LOC100802287 – (1->3)-beta-glucan endohydrolase, Glycine max

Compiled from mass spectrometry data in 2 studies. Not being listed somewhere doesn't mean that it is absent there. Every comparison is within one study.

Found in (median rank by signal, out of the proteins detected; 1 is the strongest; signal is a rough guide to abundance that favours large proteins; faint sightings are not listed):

• root [#3100 of 5500 (1 study)]
• leaf [#3700 of 7200 (1 study)]

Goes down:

• roots including hypocotyl of 4-day-old soybean seedlings, cultivar Enrei; flooding (2 days) vs non-flooded, in wild type: 6.8× (n=3)